Title: Bcl2l10, Bcl-2-like protein 10 in Mus musculus

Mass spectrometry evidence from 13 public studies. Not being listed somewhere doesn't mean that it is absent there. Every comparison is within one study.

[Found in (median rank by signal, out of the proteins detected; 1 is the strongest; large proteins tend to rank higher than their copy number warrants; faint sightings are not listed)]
  oocytes and preimplantation embryos	#18 of 2600 (1 study)
  late 2-cell embryo	#91 of 5200 (2 studies, 87 to 95)
  MII oocytes	#92 of 5200 (3 studies, 91 to 280)
  late 1-cell embryo	#110 of 5200 (2 studies, 98 to 120)
  2-cell embryo	#82 of 1800 (2 studies, 81 to 84)
  4-cell embryo	#92 of 1700 (4 studies, 85 to 130)
  8-cell embryo	#110 of 1900 (4 studies, 88 to 150)
  1-cell embryo	#120 of 2000 (2 studies, 100 to 140)
  morula	#140 of 2400 (4 studies, 120 to 200)
  metaphase II oocytes	#160 of 1600 (1 study)
  blastocyst	#370 of 3100 (4 studies, 180 to 990)
  oocytes	#1000 of 2800 (4 studies, 370 to 1300)
  full-grown oocytes	#2000 of 3400 (1 study)

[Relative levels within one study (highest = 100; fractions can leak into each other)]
  2-cell embryo 100, 4-cell embryo 88, 8-cell embryo 77, 1-cell embryo 68, down to germinal vesicle oocytes 1
  4-cell embryo 100, late 2-cell embryo 90, 8-cell embryo 89, MII oocytes 72, down to blastocyst 39

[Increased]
  blastocyst vs full-grown oocyte [blastocysts from C57BL/6J female x PWK/PhJ male mice, cultured in vitro from 8-cell embryos vs full-grown oocytes of C57BL/6J female mice]: 6.2-fold (n=2)
  untreated culture for 12 h vs 0 h [cultured early preimplantation embryos of mice]: 2.6-fold (n=2)
  postnatal day 5 vs day 2 [oocytes isolated from mouse ovaries]: 10-fold (n=6)

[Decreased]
  4F mini-oocytes (day 21) vs in vivo fully grown oocytes [oocyte-like cells (mini-oocytes) induced in culture from mouse embryonic stem cells vs fully grown oocytes collected from ovaries of mice]: quantified only in In vivo oocytes (n=3)
  8F mini-oocytes (day 21) vs in vivo fully grown oocytes [oocyte-like cells (mini-oocytes) induced in culture from mouse embryonic stem cells vs fully grown oocytes collected from ovaries of mice]: quantified only in In vivo oocytes (n=3)